# PF3D7_0904600, Ubiquitin specific protease, putative in Plasmodium falciparum [Q8I3A3]

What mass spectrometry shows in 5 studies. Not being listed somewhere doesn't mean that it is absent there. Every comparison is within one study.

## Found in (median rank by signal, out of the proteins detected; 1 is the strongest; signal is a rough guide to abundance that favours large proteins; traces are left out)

gametocytes — rank 1500 of 4300 (1 study)
cultured cells — rank 1600 of 3800 (2 studies, 1500 to 1700)
asexual blood stage (Plasmodium falciparum with Homo sapiens) — rank 2200 of 5900 (1 study)

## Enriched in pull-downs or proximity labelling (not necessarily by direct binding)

rapalog-induced miniTurbo recruitment to PfVAP vs no rapalog [streptavidin pull-downs from Plasmodium falciparum 3D7 blood-stage parasites expressing 2xFKBP-PfVAP and FRB-miniTurbo]: 4.3x (n=3)
PfSAMS-GFP-BirA pull-down vs wild-type NF54 control pull-down [streptavidin pull-downs from schizont-stage Plasmodium falciparum NF54 parasites cultured in human erythrocytes]: quantified only in PfSAMS BioID (n=3)